## Trim32 E3 ubiquitin-protein ligase TRIM32 in Rattus norvegicus [Q66H79]

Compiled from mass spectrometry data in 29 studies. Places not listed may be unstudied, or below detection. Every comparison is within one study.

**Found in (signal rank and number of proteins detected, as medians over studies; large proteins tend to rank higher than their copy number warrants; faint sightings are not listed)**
  astrocytes; #1300 of 3700 (1 study)
  medial prefrontal cortex; #1500 of 4500 (1 study)
  frontal cortex; #1900 of 5800 (2 studies, 1300 to 2400)
  cultured neuronal cells; #2600 of 6300 (1 study)
  left atrium; #2500 of 5600 (1 study)
  right atrium; #2600 of 5700 (1 study)
  spinal cord; #2800 of 6700 (2 studies, 2100 to 3500)
  spermatocytes; #2300 of 4300 (1 study)
  PC12 cells; #2200 of 3900 (1 study)
  cerebellum molecular layer; #2500 of 5100 (1 study)
  spermatids; #2300 of 4200 (1 study)
  primitive heart tube; #3100 of 7100 (1 study)
  nucleus accumbens; #2800 of 5900 (2 studies, 2700 to 3000)
  hippocampus; #2700 of 5200 (6 studies, 2400 to 3300)
  cortical neurons; #2500 of 4700 (1 study)
  medial amygdala; #2500 of 4500 (1 study)
  left ventricle; #2900 of 5400 (1 study)
  heart primordium; #3400 of 7200 (1 study)
  Sertoli cells; #2700 of 4400 (1 study)
  neurointermediate lobe of pituitary; #3500 of 7400 (2 studies, 3300 to 3600)
  right ventricle; #3100 of 5300 (1 study)
  R28 cells; #2900 of 4200 (1 study)
  heart; #3800 of 6700 (1 study)
  cerebellar white matter; #3400 of 4900 (1 study)
  INS-1E cells; #5000 of 10000 (1 study)
  kidney; #4200 of 6200 (2 studies, 3400 to 4900)

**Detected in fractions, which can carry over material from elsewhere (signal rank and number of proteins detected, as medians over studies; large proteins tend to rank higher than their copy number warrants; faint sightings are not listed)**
  frontal cortex, synaptosomes; #1600 of 6700 (1 study)

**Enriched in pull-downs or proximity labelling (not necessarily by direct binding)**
  GST-14-3-3 epsilon pull-downs from cortical neuron lysate of embryonic rats; wild-type 14-3-3 pull-down vs K49E mutant 14-3-3 pull-down, both with vehicle: quantified only in WT vehicle (n=3)
  RFP-Trap pull-downs from neonatal rat ventricular myocytes; PDE2A2-mCherry pull-down vs mCherry alone: quantified only in PDE2A2 bait (n=3)

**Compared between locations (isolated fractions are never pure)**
  Rattus norvegicus INS-1E cells; membrane fraction vs total lysate: 1.6x lower (n=3)